AVP1 Pyrophosphate-energized vacuolar membrane proton pump 1 in Arabidopsis thaliana [P31414]

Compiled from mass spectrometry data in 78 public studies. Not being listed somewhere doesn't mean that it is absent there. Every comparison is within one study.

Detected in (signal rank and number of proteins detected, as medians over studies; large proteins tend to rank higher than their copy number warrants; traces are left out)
cultured cells — rank 120 of 3500 (3 studies, 36 to 290)
embryo — rank 120 of 1900 (1 study)
dry seed — rank 160 of 2800 (1 study)
rosette — rank 160 of 2700 (4 studies, 120 to 240)
shoot — rank 210 of 4400 (5 studies, 100 to 2500)
cell suspension culture — rank 220 of 4800 (1 study)
seedling — rank 230 of 4000 (17 studies, middle half 96 to 580)
leaf trichomes — rank 130 of 940 (1 study)
whole plant — rank 300 of 4600 (5 studies, 70 to 1600)
root — rank 350 of 5700 (6 studies, 190 to 2900)
seedling (Arabidopsis thaliana with Actinacidiphila cocklensis) — rank 290 of 2400 (1 study)
seed — rank 410 of 4400 (2 studies, 250 to 560)
seedling (Arabidopsis thaliana with Actinacidiphila bryophytorum) — rank 300 of 2400 (1 study)
leaf — rank 310 of 2300 (14 studies, middle half 210 to 410)
leaf epidermis (Arabidopsis thaliana with Fusarium graminearum) — rank 600 of 3600 (1 study)
leaf epidermis — rank 940 of 3700 (1 study)
mature pollen — rank 1600 of 3700 (1 study)

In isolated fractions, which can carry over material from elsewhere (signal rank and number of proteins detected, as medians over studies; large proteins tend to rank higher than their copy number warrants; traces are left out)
inflorescence, nuclei-enriched extract — rank 7 of 3200 (1 study)
leaf, lipid droplets — rank 3 of 140 (1 study)
leaf, Golgi apparatus — rank 9 of 730 (1 study)
leaf, membranes — rank 19 of 2000 (2 studies, 12 to 26)
cultured cells, clathrin-coated vesicles — rank 38 of 3400 (1 study)
root, plasma membrane — rank 54 of 4800 (1 study)
hypocotyl, membranes — rank 47 of 910 (1 study)
chloroplasts — rank 82 of 2000 (2 studies, 64 to 99)
seed, polysomes — rank 200 of 5300 (1 study)
pollen, mitochondria — rank 120 of 880 (1 study)
seed, monosomes — rank 450 of 6300 (1 study)
shoot, thylakoids — rank 300 of 2600 (1 study)
leaf nuclei, nuclear extract — rank 300 of 1600 (1 study)
leaf, thylakoid membranes — rank 480 of 2000 (1 study)
leaf apoplast, apoplastic fluid — rank 520 of 1800 (1 study)

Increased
iron deficiency vs control [rosette leaves of hydroponically grown Arabidopsis thaliana Col-0 plants]: 1.6× (n=4)
imbibed (48 h) vs after-ripened seeds, monosomal fraction [seeds of Arabidopsis thaliana accession Cvi-0]: 3.8× (n=3)

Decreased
72 h vs 48 h after imbibition [seeds of Arabidopsis thaliana Col-0]: 3.5× (n=3)
carbon starvation vs control with carbon, in atg7 knockout [Arabidopsis thaliana plants]: 1.5× (n=4)
carbon starvation vs control with carbon, in atg8 nine-gene mutant [Arabidopsis thaliana plants]: 2.3× (n=4)

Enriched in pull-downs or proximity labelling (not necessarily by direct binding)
RPT4a pull-down vs untagged Col-0 control, both without ATP [affinity purifications from Arabidopsis thaliana seedlings]: 3× (n=3)
AP-3β-GFP pull-down vs GFP alone [anti-GFP pull-downs from 7-day-old Arabidopsis thaliana seedlings expressing AP-3β-GFP vs anti-GFP pull-downs from 7-day-old Arabidopsis thaliana seedlings expressing GFP]: quantified only in AP-3β-GFP (n=2)
SWI3D-YFP pull-down vs YFP-only control [anti-GFP pull-downs from three-week-old Arabidopsis thaliana plants]: 2.1× (n=3)
TurboID-YFP-LTI6b pull-down vs untagged rhm1-1 background [streptavidin pull-downs from biotin-treated rhm1-1 mutant seedlings expressing TurboID-YFP-LTI6b vs streptavidin pull-downs from biotin-treated rhm1-1 mutant seedlings without TurboID construct]: 4.9× (n=3)
TurboID-ROP6 pull-down vs TurboID-YFP alone, both mock-treated [streptavidin pull-downs from 7-day-old Arabidopsis thaliana seedlings expressing TurboID-Venus-ROP6 vs streptavidin pull-downs from 7-day-old Arabidopsis thaliana seedlings expressing TurboID-YFP]: 4.2× (n=3)
TurboID-ROP6 pull-down vs TurboID-YFP alone, both IAA-treated [streptavidin pull-downs from 7-day-old Arabidopsis thaliana seedlings expressing TurboID-Venus-ROP6 vs streptavidin pull-downs from 7-day-old Arabidopsis thaliana seedlings expressing TurboID-YFP]: 3.4× (n=3)

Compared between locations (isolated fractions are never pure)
purified trichomes vs trichome-depleted leaf [Arabidopsis thaliana]: 4× higher (n=4)

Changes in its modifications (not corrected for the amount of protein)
K254 ubiquitination (K-ε-GG) (P31414): dexamethasone (10 µM, 6 h, VND7 induction) vs mock, in VND7-VP16-GR line [10-day-old Arabidopsis thaliana seedlings]: 6.7× higher (n=4)
K265 ubiquitination (K-ε-GG) (P31414): dexamethasone (10 µM, 6 h, VND7 induction) vs mock, in VND7-VP16-GR line [10-day-old Arabidopsis thaliana seedlings]: 7.6× higher (n=4)
K359 ubiquitination (K-ε-GG) (P31414): dexamethasone (10 µM, 6 h, VND7 induction) vs mock, in VND7-VP16-GR line [10-day-old Arabidopsis thaliana seedlings]: 7.1× higher (n=4)
K38 ubiquitination (K-ε-GG) (P31414): dexamethasone (10 µM, 6 h, VND7 induction) vs mock, in VND7-VP16-GR line [10-day-old Arabidopsis thaliana seedlings]: 6.3× higher (n=4)
K710 ubiquitination (K-ε-GG) (P31414): dexamethasone (10 µM, 6 h, VND7 induction) vs mock, in VND7-VP16-GR line [10-day-old Arabidopsis thaliana seedlings]: 6× higher (n=4)
K715 ubiquitination (K-ε-GG) (P31414): dexamethasone (10 µM, 6 h, VND7 induction) vs mock, in VND7-VP16-GR line [10-day-old Arabidopsis thaliana seedlings]: 3.7× higher (n=4)
S41 phosphorylation (P31414): phosphate vs phosphate-starved [Arabidopsis thaliana suspension cell cultures]: quantified only in phosphate (n=4)
S47 phosphorylation (P31414): phosphate vs phosphate-starved [Arabidopsis thaliana suspension cell cultures]: quantified only in phosphate (n=4)